# Rattus norvegicus Cntn6 Contactin-6

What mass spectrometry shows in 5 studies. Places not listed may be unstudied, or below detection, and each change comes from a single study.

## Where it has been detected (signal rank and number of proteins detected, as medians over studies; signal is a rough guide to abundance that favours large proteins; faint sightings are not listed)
* frontal cortex: #2300 of 6700 (1 study)
* lateral septum: #2200 of 3800 (1 study)
* spinal cord: #4000 of 6000 (2 studies, 3000 to 4900)

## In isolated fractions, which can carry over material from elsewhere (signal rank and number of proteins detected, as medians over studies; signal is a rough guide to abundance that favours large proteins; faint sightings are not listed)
* frontal cortex, synaptosomes: #1800 of 6700 (1 study)

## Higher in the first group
* hypoxia-ischemia with placebo vs sham surgery [right brain hemisphere of postnatal day 7 Wistar rat pups]: 1.7× (n=12)